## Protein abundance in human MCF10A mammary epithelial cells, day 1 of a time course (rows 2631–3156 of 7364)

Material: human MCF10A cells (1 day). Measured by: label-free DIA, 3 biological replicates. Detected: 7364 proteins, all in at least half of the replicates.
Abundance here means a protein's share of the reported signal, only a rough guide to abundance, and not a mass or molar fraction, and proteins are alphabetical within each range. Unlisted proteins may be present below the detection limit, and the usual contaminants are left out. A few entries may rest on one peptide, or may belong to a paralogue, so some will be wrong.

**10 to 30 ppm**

| gene name | protein name |
| --- | --- |
| AAGAB | Alpha- and gamma-adaptin-binding protein p34 |
| AAK1 | AP2-associated protein kinase 1 |
| AAMP | Angio-associated migratory cell protein |
| AARS2 | Alanine--tRNA ligase, mitochondrial |
| ABCB10 | ATP-binding cassette sub-family B member 10, mitochondrial |
| ABCB7 | Iron-sulfur clusters transporter ABCB7, mitochondrial |
| ABCC3 | ATP-binding cassette sub-family C member 3 |
| ABR | Active breakpoint cluster region-related protein |
| ACOT11 | Acyl-coenzyme A thioesterase 11 |
| ACSF3 | Malonate--CoA ligase ACSF3, mitochondrial |
| ACSS2 | Acetyl-coenzyme A synthetase, cytoplasmic |
| ACTR10 | Actin-related protein 10 |
| ADPRS | ADP-ribosylhydrolase ARH3 |
| AFG2B | ATPase family gene 2 protein homolog B |
| AGO2 | Protein argonaute-2 |
| AKAP8L | A-kinase anchor protein 8-like |
| AKR1B10 | Aldo-keto reductase family 1 member B10 |
| AKR1C3 | Aldo-keto reductase family 1 member C3 |
| ANAPC1 | Anaphase-promoting complex subunit 1 |
| ANAPC7 | Anaphase-promoting complex subunit 7 |
| ANK3 | Ankyrin-3 |
| ANKLE2 | Ankyrin repeat and LEM domain-containing protein 2 |
| ANXA8 | Annexin A8 |
| AP1S1 | AP-1 complex subunit sigma-1A |
| AP4B1 | AP-4 complex subunit beta-1 |
| APP | Amyloid-beta precursor protein |
| APPL1 | DCC-interacting protein 13-alpha |
| ARF5 | ADP-ribosylation factor 5 |
| ARHGAP35 | Rho GTPase-activating protein 35 |
| ARHGAP45 | Rho GTPase-activating protein 45 |
| ARHGEF10 | Rho guanine nucleotide exchange factor 10 |
| ARHGEF10L | Rho guanine nucleotide exchange factor 10-like protein |
| ARL2 | ADP-ribosylation factor-like protein 2 |
| ARL3 | ADP-ribosylation factor-like protein 3 |
| ARL8B | ADP-ribosylation factor-like protein 8B |
| ARMC6 | Armadillo repeat-containing protein 6 |
| ARMC8 | Armadillo repeat-containing protein 8 |
| ASAH1 | Acid ceramidase |
| ATL2 | Atlastin-2 |
| ATP5F1E/ATP5F1EP2 | ATP synthase F(1) complex subunit epsilon, mitochondrial |
| ATP5MJ | ATP synthase F(0) complex subunit j, mitochondrial |
| ATP6AP1 | V-type proton ATPase subunit S1 |
| ATP6V1D | V-type proton ATPase subunit D |
| AUP1 | Lipid droplet-regulating VLDL assembly factor AUP1 |
| BAIAP2L2 | BAR/IMD domain-containing adapter protein 2-like 2 |
| BCAS2 | Pre-mRNA-splicing factor SPF27 |
| BCKDHA | 2-oxoisovalerate dehydrogenase subunit alpha, mitochondrial |
| BCL9L | B-cell CLL/lymphoma 9-like protein |
| BCR | Breakpoint cluster region protein |
| BPNT2 | Golgi-resident adenosine 3',5'-bisphosphate 3'-phosphatase |
| BRAT1 | Integrator complex assembly factor BRAT1 |
| BSPRY | B box and SPRY domain-containing protein |
| BTBD2 | BTB/POZ domain-containing protein 2 |
| CA12 | Carbonic anhydrase 12 |
| CAB39L | Calcium-binding protein 39-like |
| CAMSAP2 | Calmodulin-regulated spectrin-associated protein 2 |
| CAPN7 | Calpain-7 |
| CASP4 | Caspase-4 |
| CAVIN3 | Caveolae-associated protein 3 |
| CCDC50 | Coiled-coil domain-containing protein 50 |
| CD276 | CD276 antigen |
| CD2BP2 | CD2 antigen cytoplasmic tail-binding protein 2 |
| CD59 | CD59 glycoprotein |
| CDC27 | Cell division cycle protein 27 homolog |
| CDK5 | Cyclin-dependent kinase 5 |
| CDK9 | Cyclin-dependent kinase 9 |
| CEPT1 | Choline/ethanolaminephosphotransferase 1 |
| CFAP20 | Cilia- and flagella-associated protein 20 |
| CHCHD1 | Small ribosomal subunit protein mS37 |
| CHLSN | Protein cholesin |
| CHMP2A | Charged multivesicular body protein 2a |
| CIAO2B | Cytosolic iron-sulfur assembly component 2B |
| CIRBP | Cold-inducible RNA-binding protein |
| CKS2 | Cyclin-dependent kinases regulatory subunit 2 |
| CLDND1 | Claudin domain-containing protein 1 |
| CLIP2 | CAP-Gly domain-containing linker protein 2 |
| CLP1 | Polyribonucleotide 5'-hydroxyl-kinase Clp1 |
| CMTR1 | Cap-specific mRNA (nucleoside-2'-O-)-methyltransferase 1 |
| CNOT3 | CCR4-NOT transcription complex subunit 3 |
| COA3 | Cytochrome c oxidase assembly factor 3 homolog, mitochondrial |
| COA6 | Cytochrome c oxidase assembly factor 6 homolog |
| COG3 | Conserved oligomeric Golgi complex subunit 3 |
| COG8 | Conserved oligomeric Golgi complex subunit 8 |
| COMMD8 | COMM domain-containing protein 8 |
| COPS7A | COP9 signalosome complex subunit 7a |
| COX17 | Cytochrome c oxidase copper chaperone |
| CPPED1 | Serine/threonine-protein phosphatase CPPED1 |
| CRLF3 | Cytokine receptor-like factor 3 |
| CRNKL1 | Crooked neck-like protein 1 |
| CRYBG2 | Beta/gamma crystallin domain-containing protein 2 |
| CTPS2 | CTP synthase 2 |
| CTSL | Procathepsin L |
| CYB5R4 | Cytochrome b5 reductase 4 |
| CZIB | CXXC motif containing zinc binding protein |
| DBT | Lipoamide acyltransferase component of branched-chain alpha-keto acid dehydrogenase complex, mitochondrial |
| DCAF13 | DDB1- and CUL4-associated factor 13 |
| DCUN1D1 | DCN1-like protein 1 |
| DDX10 | Probable ATP-dependent RNA helicase DDX10 |
| DDX31 | RNA helicase |
| DERA | Deoxyribose-phosphate aldolase |
| DESI1 | Desumoylating isopeptidase 1 |
| DHODH | Dihydroorotate dehydrogenase (quinone), mitochondrial |
| DHRS7B | Dehydrogenase/reductase SDR family member 7B |
| DIDO1 | Death-inducer obliterator 1 |
| DR1 | Protein Dr1 |
| DRAP1 | Dr1-associated corepressor |
| DUSP12 | Dual specificity protein phosphatase 12 |
| DYNLL1 | Dynein light chain 1, cytoplasmic |
| EDC3 | Enhancer of mRNA-decapping protein 3 |
| EEF1A2 | Elongation factor 1-alpha 2 |
| EEFSEC | Selenocysteine-specific elongation factor |
| EMC4 | ER membrane protein complex subunit 4 |
| EML4 | Echinoderm microtubule-associated protein-like 4 |
| EP400 | E1A-binding protein p400 |
| EPHB2 | Ephrin type-B receptor 2 |
| EPN1 | Epsin-1 |
| ERAP1 | Endoplasmic reticulum aminopeptidase 1 |
| ERBB2 | Receptor tyrosine-protein kinase erbB-2 |
| ESRP1 | Epithelial splicing regulatory protein 1 |
| EXOC3 | Exocyst complex component 3 |
| EXOC5 | Exocyst complex component 5 |
| EXOC8 | Exocyst complex component 8 |
| EXOSC3 | Exosome complex component RRP40 |
| EXOSC4 | Exosome complex component RRP41 |
| FAM111B | Serine protease FAM111B |
| FAM136A | Protein FAM136A |
| FARP1 | FERM, ARHGEF and pleckstrin domain-containing protein 1 |
| FAT1 | Protocadherin Fat 1 |
| FBLIM1 | Filamin-binding LIM protein 1 |
| FBP1 | Fructose-1,6-bisphosphatase 1 |
| FBXL18 | F-box/LRR-repeat protein 18 |
| FBXO22 | F-box only protein 22 |
| FDX1 | Adrenodoxin, mitochondrial |
| FIP1L1 | Pre-mRNA 3'-end-processing factor FIP1 |
| FKBP11 | Peptidyl-prolyl cis-trans isomerase FKBP11 |
| FLOT1 | Flotillin-1 |
| FMR1 | Synaptic functional regulator FMR1 |
| FNBP1L | Formin-binding protein 1-like |
| FXR2 | RNA-binding protein FXR2 |
| GALNT6 | Polypeptide N-acetylgalactosaminyltransferase 6 |
| GBA1 | Lysosomal acid glucosylceramidase |
| GCDH | Glutaryl-CoA dehydrogenase, mitochondrial |
| GGA1 | ADP-ribosylation factor-binding protein GGA1 |
| GGCX | Vitamin K-dependent gamma-carboxylase |
| GHITM | Growth hormone-inducible transmembrane protein |
| GLMN | Glomulin |
| GLYR1 | Cytokine-like nuclear factor N-PAC |
| GNA13 | Guanine nucleotide-binding protein subunit alpha-13 |
| GNAS | Guanine nucleotide-binding protein G(s) subunit alpha isoforms short |
| GOLGA5 | Golgin subfamily A member 5 |
| GOLIM4 | Golgi integral membrane protein 4 |
| GOLPH3 | Golgi phosphoprotein 3 |
| GOLT1B | Vesicle transport protein GOT1B |
| GOSR2 | Golgi SNAP receptor complex member 2 |
| GPATCH4 | G patch domain-containing protein 4 |
| GPC1 | Glypican-1 |
| GPX8 | Probable glutathione peroxidase 8 |
| GTF2B | Transcription initiation factor IIB |
| GTF3C3 | General transcription factor 3C polypeptide 3 |
| GTF3C4 | General transcription factor 3C polypeptide 4 |
| GTPBP10 | GTP-binding protein 10 |
| H1-1 | Histone H1.1 |
| H2AC21 | Histone H2A type 2-B |
| HAGH | Hydroxyacylglutathione hydrolase, mitochondrial |
| HAX1 | HCLS1-associated protein X-1 |
| HDDC2 | 5'-deoxynucleotidase HDDC2 |
| HEATR3 | HEAT repeat-containing protein 3 |
| HEXA | Beta-hexosaminidase subunit alpha |
| HIBADH | 3-hydroxyisobutyrate dehydrogenase, mitochondrial |
| HIBCH | 3-hydroxyisobutyryl-CoA hydrolase, mitochondrial |
| HKDC1 | Hexokinase HKDC1 |
| HMGN1 | Non-histone chromosomal protein HMG-14 |
| HS1BP3 | HCLS1-binding protein 3 |
| HSDL2 | Hydroxysteroid dehydrogenase-like protein 2 |
| HTATSF1 | 17S U2 SnRNP complex component HTATSF1 |
| HTRA2 | Serine protease HTRA2, mitochondrial |
| IBA57 | Iron-sulfur cluster assembly factor IBA57, mitochondrial |
| IDH3G | Isocitrate dehydrogenase [NAD] subunit gamma, mitochondrial |
| IKBKB | Inhibitor of nuclear factor kappa-B kinase subunit beta |
| ILKAP | Integrin-linked kinase-associated serine/threonine phosphatase 2C |
| ILVBL | 2-hydroxyacyl-CoA lyase 2 |
| IMP4 | U3 small nucleolar ribonucleoprotein protein IMP4 |
| INPP4B | Inositol polyphosphate 4-phosphatase type II |
| INPP5F | Phosphatidylinositide phosphatase SAC2 |
| INTS1 | Integrator complex subunit 1 |
| INTS13 | Integrator complex subunit 13 |
| INTS3 | Integrator complex subunit 3 |
| IPO8 | Importin-8 |
| IVD | Isovaleryl-CoA dehydrogenase, mitochondrial |
| JMJD6 | Bifunctional arginine demethylase and lysyl-hydroxylase JMJD6 |
| JUNB | Transcription factor JunB |
| KANSL1 | KAT8 regulatory NSL complex subunit 1 |
| KATNA1 | Katanin p60 ATPase-containing subunit A1 |
| KIF21A | Kinesin-like protein KIF21A |
| KIF23 | Kinesin-like protein KIF23 |
| KIF2C | Kinesin-like protein KIF2C |
| KLRG2 | Killer cell lectin-like receptor subfamily G member 2 |
| KNOP1 | Lysine-rich nucleolar protein 1 |
| KPNA1 | Importin subunit alpha-5 |
| KRAS | GTPase KRas |
| KRR1 | KRR1 small subunit processome component homolog |
| L1CAM | Neural cell adhesion molecule L1 |
| L2HGDH | L-2-hydroxyglutarate dehydrogenase, mitochondrial |
| LAMTOR3 | Ragulator complex protein LAMTOR3 |
| LCLAT1 | Lysocardiolipin acyltransferase 1 |
| LEMD2 | LEM domain-containing protein 2 |
| LGALS8 | Galectin-8 |
| LNPK | Endoplasmic reticulum junction formation protein lunapark |
| LRRC8A | Volume-regulated anion channel subunit LRRC8A |
| LRRC8E | Volume-regulated anion channel subunit LRRC8E |
| LYN | Tyrosine-protein kinase Lyn |
| LYPLAL1 | Lysophospholipase-like protein 1 |
| LZIC | Protein LZIC |
| M6PR | Cation-dependent mannose-6-phosphate receptor |
| MAGED2 | Melanoma-associated antigen D2 |
| MAK16 | Protein MAK16 homolog |
| MAL2 | Protein MAL2 |
| MAN2B1 | Lysosomal alpha-mannosidase |
| MAP3K20 | Mitogen-activated protein kinase kinase kinase 20 |
| MAPKAPK3 | MAP kinase-activated protein kinase 3 |
| MARCKSL1 | MARCKS-related protein |
| MBD2 | Methyl-CpG-binding domain protein 2 |
| MBNL2 | Muscleblind-like protein 2 |
| MCC | Colorectal mutant cancer protein |
| MEPCE | 7SK snRNA methylphosphate capping enzyme |
| MET | Hepatocyte growth factor receptor |
| METTL1 | tRNA (guanine-N(7)-)-methyltransferase |
| MFF | Mitochondrial fission factor |
| MFN2 | Mitofusin-2 |
| MGAT1 | Alpha-1,3-mannosyl-glycoprotein 2-beta-N-acetylglucosaminyltransferase |
| MICAL3 | [F-actin]-monooxygenase MICAL3 |
| MICALL1 | MICAL-like protein 1 |
| MLX | Max-like protein X |
| MON1A | Vacuolar fusion protein MON1 homolog A |
| MPG | DNA-3-methyladenine glycosylase |
| MPZL1 | Myelin protein zero-like protein 1 |
| MRI1 | Methylthioribose-1-phosphate isomerase |
| MRPL14 | Large ribosomal subunit protein uL14m |
| MRPL18 | Large ribosomal subunit protein uL18m |
| MRPL20 | Large ribosomal subunit protein bL20m |
| MRPL46 | Large ribosomal subunit protein mL46 |
| MRPS10 | Small ribosomal subunit protein uS10m |
| MRPS16 | Small ribosomal subunit protein bS16m |
| MRPS18A | Large ribosomal subunit protein mL66 |
| MRPS25 | Small ribosomal subunit protein mS25 |
| MSMO1 | Methylsterol monooxygenase 1 |
| MSTO1 | Protein misato homolog 1 |
| MT-ATP6 | ATP synthase F(0) complex subunit a |
| MTERF3 | Transcription termination factor 3, mitochondrial |
| MTMR6 | Phosphatidylinositol-3,5-bisphosphate 3-phosphatase MTMR6 |
| MTPAP | Poly(A) RNA polymerase, mitochondrial |
| MTR | Methionine synthase |
| MTRR | Methionine synthase reductase |
| MTX2 | Metaxin-2 |
| MYADM | Myeloid-associated differentiation marker |
| MYL1/MYL3 | Myosin light chain 1/3, skeletal muscle isoform |
| MZT2B | Mitotic-spindle organizing protein 2B |
| NAA35 | N-alpha-acetyltransferase 35, NatC auxiliary subunit |
| NAT2 | Arylamine N-acetyltransferase 2 |
| NBAS | NBAS subunit of NRZ tethering complex |
| NBEAL2 | Neurobeachin-like protein 2 |
| NBN | Nibrin |
| NCBP3 | Nuclear cap-binding protein subunit 3 |
| NCDN | Neurochondrin |
| NCK1 | SH2/SH3 adapter protein NCK1 |
| NCOA3 | Nuclear receptor coactivator 3 |
| NCOA5 | Nuclear receptor coactivator 5 |
| NCOR2 | Nuclear receptor corepressor 2 |
| NDUFA11 | NADH dehydrogenase [ubiquinone] 1 alpha subcomplex subunit 11 |
| NDUFAF3 | NADH dehydrogenase [ubiquinone] 1 alpha subcomplex assembly factor 3 |
| NDUFAF4 | NADH dehydrogenase [ubiquinone] 1 alpha subcomplex assembly factor 4 |
| NDUFB5 | NADH dehydrogenase [ubiquinone] 1 beta subcomplex subunit 5, mitochondrial |
| NDUFB6 | NADH dehydrogenase [ubiquinone] 1 beta subcomplex subunit 6 |
| NDUFS5 | NADH dehydrogenase [ubiquinone] iron-sulfur protein 5 |
| NDUFS6 | NADH dehydrogenase [ubiquinone] iron-sulfur protein 6, mitochondrial |
| NDUFS7 | NADH dehydrogenase [ubiquinone] iron-sulfur protein 7, mitochondrial |
| NECAP1 | Adaptin ear-binding coat-associated protein 1 |
| NECAP2 | Adaptin ear-binding coat-associated protein 2 |
| NEDD4 | E3 ubiquitin-protein ligase NEDD4 |
| NELFA | Negative elongation factor A |
| NELFE | Negative elongation factor E |
| NFS1 | Cysteine desulfurase |
| NFU1 | NFU1 iron-sulfur cluster scaffold homolog, mitochondrial |
| NIF3L1 | NIF3-like protein 1 |
| NIPSNAP1 | Protein NipSnap homolog 1 |
| NIPSNAP2 | Protein NipSnap homolog 2 |
| NIPSNAP3A | Protein NipSnap homolog 3A |
| NME3 | Nucleoside diphosphate kinase 3 |
| NOA1 | Nitric oxide-associated protein 1 |
| NOL7 | U3 small nucleolar RNA-associated protein NOL7 |
| NPTN | Neuroplastin |
| NSA2 | Ribosome biogenesis protein NSA2 homolog |
| NSUN5 | 28S rRNA (cytosine-C(5))-methyltransferase |
| NT5C2 | Cytosolic purine 5'-nucleotidase |
| NT5C3A | Cytosolic 5'-nucleotidase 3A |
| NT5DC2 | 5'-nucleotidase domain-containing protein 2 |
| NTMT1 | N-terminal Xaa-Pro-Lys N-methyltransferase 1 |
| NUBPL | Iron-sulfur cluster transfer protein NUBPL |
| NUCKS1 | Nuclear ubiquitous casein and cyclin-dependent kinase substrate 1 |
| NUDT16L1 | Tudor-interacting repair regulator protein |
| NUDT9 | ADP-ribose pyrophosphatase, mitochondrial |
| NUMB | Protein numb homolog |
| NUP210 | Nuclear pore membrane glycoprotein 210 |
| NUP35 | Nucleoporin NUP35 |
| NUP58 | Nucleoporin p58/p45 |
| NUP85 | Nuclear pore complex protein Nup85 |
| OSBPL9 | Oxysterol-binding protein-related protein 9 |
| PACS1 | Phosphofurin acidic cluster sorting protein 1 |
| PACSIN3 | Protein kinase C and casein kinase substrate in neurons protein 3 |
| PAK1IP1 | p21-activated protein kinase-interacting protein 1 |
| PAK4 | Serine/threonine-protein kinase PAK 4 |
| PANK4 | 4'-phosphopantetheine phosphatase |
| PARD3 | Partitioning defective 3 homolog |
| PARN | Poly(A)-specific ribonuclease PARN |
| PARP14 | Protein mono-ADP-ribosyltransferase PARP14 |
| PAWR | PRKC apoptosis WT1 regulator protein |
| PCCB | Propionyl-CoA carboxylase beta chain, mitochondrial |
| PCYT2 | Ethanolamine-phosphate cytidylyltransferase |
| PDPK1 | 3-phosphoinositide-dependent protein kinase 1 |
| PEF1 | Peflin |
| PEPD | Xaa-Pro dipeptidase |
| PEX11B | Peroxisomal membrane protein 11B |
| PEX14 | Peroxisomal membrane protein PEX14 |
| PFKFB2 | 6-phosphofructo-2-kinase/fructose-2,6-bisphosphatase 2 |
| PGS1 | CDP-diacylglycerol--glycerol-3-phosphate 3-phosphatidyltransferase, mitochondrial |
| PHLDB2 | Pleckstrin homology-like domain family B member 2 |
| PI4KA | Phosphatidylinositol 4-kinase alpha |
| PIGS | GPI-anchor transamidase component PIGS |
| PIH1D1 | PIH1 domain-containing protein 1 |
| PIK3C3 | Phosphatidylinositol 3-kinase catalytic subunit type 3 |
| PIK3R4 | Phosphoinositide 3-kinase regulatory subunit 4 |
| PIN4 | Peptidyl-prolyl cis-trans isomerase NIMA-interacting 4 |
| PLK1 | Serine/threonine-protein kinase PLK1 |
| PLXNA1 | Plexin-A1 |
| PNPLA6 | Patatin-like phospholipase domain-containing protein 6 |
| POGZ | Pogo transposable element with ZNF domain |
| POLDIP3 | Polymerase delta-interacting protein 3 |
| POLE | DNA polymerase epsilon catalytic subunit A |
| POLE3 | DNA polymerase epsilon subunit 3 |
| POLR1E | DNA-directed RNA polymerase I subunit RPA49 |
| POLR3A | DNA-directed RNA polymerase III subunit RPC1 |
| POLRMT | DNA-directed RNA polymerase, mitochondrial |
| POMP | Proteasome maturation protein |
| PPM1F | Protein phosphatase 1F |
| PPP1R18 | Phostensin |
| PPP1R8 | Nuclear inhibitor of protein phosphatase 1 |
| PPP2R1B | Serine/threonine-protein phosphatase 2A 65 kDa regulatory subunit A beta isoform |
| PPP2R2D | Serine/threonine-protein phosphatase 2A 55 kDa regulatory subunit B delta isoform |
| PPP3R1 | Calcineurin subunit B type 1 |
| PPP4R3A | Serine/threonine-protein phosphatase 4 regulatory subunit 3A |
| PREB | Guanine nucleotide-exchange factor SEC12 |
| PRKAA1 | 5'-AMP-activated protein kinase catalytic subunit alpha-1 |
| PRKAG1 | 5'-AMP-activated protein kinase subunit gamma-1 |
| PRKCD | Protein kinase C delta type |
| PRKCI | Protein kinase C iota type |
| PRKRA | Interferon-inducible double-stranded RNA-dependent protein kinase activator A |
| PRPS2 | Ribose-phosphate pyrophosphokinase 2 |
| PRPSAP1 | Phosphoribosyl pyrophosphate synthase-associated protein 1 |
| PRRC2B | Protein PRRC2B |
| PRRT2 | Proline-rich transmembrane protein 2 |
| PRXL2A | Peroxiredoxin-like 2A |
| PSMG2 | Proteasome assembly chaperone 2 |
| PTBP3 | Polypyrimidine tract-binding protein 3 |
| PTGR1 | Prostaglandin reductase 1 |
| PTP4A1 | Protein tyrosine phosphatase type IVA 1 |
| RAB11FIP1 | Rab11 family-interacting protein 1 |
| RAB27A | Ras-related protein Rab-27A |
| RAB35 | Ras-related protein Rab-35 |
| RAB5A | Ras-related protein Rab-5A |
| RAB9A | Ras-related protein Rab-9A |
| RABGGTB | Geranylgeranyl transferase type-2 subunit beta |
| RABIF | Guanine nucleotide exchange factor MSS4 |
| RAD21 | Double-strand-break repair protein rad21 homolog |
| RALA | Ras-related protein Ral-A |
| RALBP1 | RalA-binding protein 1 |
| RANBP6 | Ran-binding protein 6 |
| RAP2C | Ras-related protein Rap-2c |
| RBM12B | RNA-binding protein 12B |
| RBM42 | RNA-binding protein 42 |
| RBM47 | RNA-binding protein 47 |
| RBX1 | E3 ubiquitin-protein ligase RBX1 |
| REEP5 | Receptor expression-enhancing protein 5 |
| REPS1 | RalBP1-associated Eps domain-containing protein 1 |
| RFC2 | Replication factor C subunit 2 |
| RFC3 | Replication factor C subunit 3 |
| RNF20 | E3 ubiquitin-protein ligase BRE1A |
| ROCK1 | Rho-associated protein kinase 1 |
| RPA2 | Replication protein A 32 kDa subunit |
| RPAP1 | RNA polymerase II-associated protein 1 |
| RPE | Ribulose-phosphate 3-epimerase |
| RPS6KA3 | Ribosomal protein S6 kinase alpha-3 |
| RRP7A | Ribosomal RNA-processing protein 7 homolog A |
| RRP8 | Ribosomal RNA-processing protein 8 |
| RSL24D1 | Probable ribosome biogenesis protein RLP24 |
| RTKN | Rhotekin |
| SAMD9 | Sterile alpha motif domain-containing protein 9 |
| SAMHD1 | Deoxynucleoside triphosphate triphosphohydrolase SAMHD1 |
| SAP130 | Histone deacetylase complex subunit SAP130 |
| SARS2 | Serine--tRNA ligase, mitochondrial |
| SCAMP1 | Secretory carrier-associated membrane protein 1 |
| SCML2 | Sex comb on midleg-like protein 2 |
| SCPEP1 | Retinoid-inducible serine carboxypeptidase |
| SCRN1 | Secernin-1 |
| SEH1L | Nucleoporin SEH1 |
| SERPINE1 | Plasminogen activator inhibitor 1 |
| SETD7 | Histone-lysine N-methyltransferase SETD7 |
| SEZ6L2 | Seizure 6-like protein 2 |
| SFRP1 | Secreted frizzled-related protein 1 |
| SGPL1 | Sphingosine-1-phosphate lyase 1 |
| SHMT1 | Serine hydroxymethyltransferase, cytosolic |
| SIL1 | Nucleotide exchange factor SIL1 |
| SIN3A | Paired amphipathic helix protein Sin3a |
| SIPA1 | Signal-induced proliferation-associated protein 1 |
| SLAIN2 | SLAIN motif-containing protein 2 |
| SLC25A32 | Solute carrier family 25 member 32 |
| SLC35A4 | SLC35A4 upstream open reading frame protein |
| SLC35B2 | Adenosine 3'-phospho 5'-phosphosulfate transporter 1 |
| SLC44A2 | Choline transporter-like protein 2 |
| SLC7A6 | Y+L amino acid transporter 2 |
| SLMAP | Sarcolemmal membrane-associated protein |
| SMARCD2 | SWI/SNF-related matrix-associated actin-dependent regulator of chromatin subfamily D member 2 |
| SMARCE1 | SWI/SNF-related matrix-associated actin-dependent regulator of chromatin subfamily E member 1 |
| SMNDC1 | Survival of motor neuron-related-splicing factor 30 |
| SMPD4 | Sphingomyelin phosphodiesterase 4 |
| SNX4 | Sorting nexin-4 |
| SNX9 | Sorting nexin-9 |
| SORBS3 | Vinexin |
| SOWAHC | Ankyrin repeat domain-containing protein SOWAHC |
| SP100 | Nuclear autoantigen Sp-100 |
| SPART | Spartin |
| SPCS1 | Microsomal signal peptidase 12 kDa subunit |
| SPCS3 | Signal peptidase complex subunit 3 |
| SRC | Proto-oncogene tyrosine-protein kinase Src |
| SRGAP1 | SLIT-ROBO Rho GTPase-activating protein 1 |
| SSH3 | Protein phosphatase Slingshot homolog 3 |
| STAG2 | Cohesin subunit SA-2 |
| STEAP3 | Metalloreductase STEAP3 |
| STIM1 | Stromal interaction molecule 1 |
| STK3 | Serine/threonine-protein kinase 3 |
| STRN4 | Striatin-4 |
| STX12 | Syntaxin-12 |
| STX6 | Syntaxin-6 |
| STXBP3 | Syntaxin-binding protein 3 |
| SUN1 | SUN domain-containing protein 1 |
| SURF6 | Surfeit locus protein 6 |
| SYPL1 | Synaptophysin-like protein 1 |
| TAB1 | TGF-beta-activated kinase 1 and MAP3K7-binding protein 1 |
| TACC1 | Transforming acidic coiled-coil-containing protein 1 |
| TANC1 | Protein TANC1 |
| TAP1 | Antigen peptide transporter 1 |
| TATDN1 | Deoxyribonuclease TATDN1 |
| TBC1D30 | TBC1 domain family member 30 |
| TBCC | Tubulin-specific chaperone C |
| TBK1 | Serine/threonine-protein kinase TBK1 |
| TBL1XR1 | F-box-like/WD repeat-containing protein TBL1XR1 |
| TCAF1 | TRPM8 channel-associated factor 1 |
| TEX2 | Testis-expressed protein 2 |
| TFB1M | Dimethyladenosine transferase 1, mitochondrial |
| THNSL1 | Threonine synthase-like 1 |
| THUMPD1 | THUMP domain-containing protein 1 |
| TIMM23 | Mitochondrial import inner membrane translocase subunit Tim23 |
| TIMP1 | Metalloproteinase inhibitor 1 |
| TKFC | Triokinase/FMN cyclase |
| TMED4 | Transmembrane emp24 domain-containing protein 4 |
| TMED7 | Transmembrane emp24 domain-containing protein 7 |
| TMEM263 | Transmembrane protein 263 |
| TMF1 | TATA element modulatory factor |
| TNFAIP2 | Tumor necrosis factor alpha-induced protein 2 |
| TOM1 | Target of Myb1 membrane trafficking protein |
| TOM1L1 | TOM1-like protein 1 |
| TOR1A | Torsin-1A |
| TOR3A | Torsin-3A |
| TP53BP1 | TP53-binding protein 1 |
| TPBG | Trophoblast glycoprotein |
| TRABD | TraB domain-containing protein |
| TRAPPC4 | Trafficking protein particle complex subunit 4 |
| TRIM21 | E3 ubiquitin-protein ligase TRIM21 |
| TRIM33 | E3 ubiquitin-protein ligase TRIM33 |
| TRIO | Triple functional domain protein |
| TRIOBP | TRIO and F-actin-binding protein |
| TRIP10 | Cdc42-interacting protein 4 |
| TRUB1 | Pseudouridylate synthase TRUB1 |
| TSEN34 | tRNA-splicing endonuclease subunit Sen34 |
| TTC23 | Tetratricopeptide repeat protein 23 |
| TTC4 | Tetratricopeptide repeat protein 4 |
| TUBA1C | Tubulin alpha-1C chain |
| UBA5 | Ubiquitin-like modifier-activating enzyme 5 |
| UBE2H | Ubiquitin-conjugating enzyme E2 H |
| UBE4A | Ubiquitin conjugation factor E4 A |
| UBXN7 | UBX domain-containing protein 7 |
| UFSP2 | Ufm1-specific protease 2 |
| UHRF1 | E3 ubiquitin-protein ligase UHRF1 |
| UNC13D | Protein unc-13 homolog D |
| URI1 | Unconventional prefoldin RPB5 interactor 1 |
| USP4 | Ubiquitin carboxyl-terminal hydrolase 4 |
| UTP11 | Probable U3 small nucleolar RNA-associated protein 11 |
| UTP3 | Something about silencing protein 10 |
| VAMP8 | Vesicle-associated membrane protein 8 |
| VIPAS39 | Spermatogenesis-defective protein 39 homolog |
| VMA21 | Vacuolar ATPase assembly integral membrane protein VMA21 |
| VPS18 | Vacuolar protein sorting-associated protein 18 homolog |
| VPS25 | Vacuolar protein-sorting-associated protein 25 |
| VPS28 | Vacuolar protein sorting-associated protein 28 homolog |
| VPS33B | Vacuolar protein sorting-associated protein 33B |
| VPS51 | Vacuolar protein sorting-associated protein 51 homolog |
| WASF2 | Actin-binding protein WASF2 |
| WASH3P/WASH2P | Putative WAS protein family homolog 3 |
| WASL | Actin nucleation-promoting factor WASL |
| WDHD1 | WD repeat and HMG-box DNA-binding protein 1 |
| WDR26 | WD repeat-containing protein 26 |
| WDR5 | WD repeat-containing protein 5 |
| WDR55 | WD repeat-containing protein 55 |
| WDR6 | tRNA (34-2'-O)-methyltransferase regulator WDR6 |
| WDR70 | WD repeat-containing protein 70 |
| WDR74 | WD repeat-containing protein 74 |
| WDR82 | WD repeat-containing protein 82 |
| WIPF2 | WAS/WASL-interacting protein family member 2 |
| WRNIP1 | ATPase WRNIP1 |
| XPO4 | Exportin-4 |
| XRN1 | 5'-3' exoribonuclease 1 |
| YTHDC2 | 3'-5' RNA helicase YTHDC2 |
| ZC3H18 | Zinc finger CCCH domain-containing protein 18 |
| ZNF346 | Zinc finger protein 346 |
| ZNF595 | Zinc finger protein 595 |
| ZNRD2 | Protein ZNRD2 |
| ZRANB2 | Zinc finger Ran-binding domain-containing protein 2 |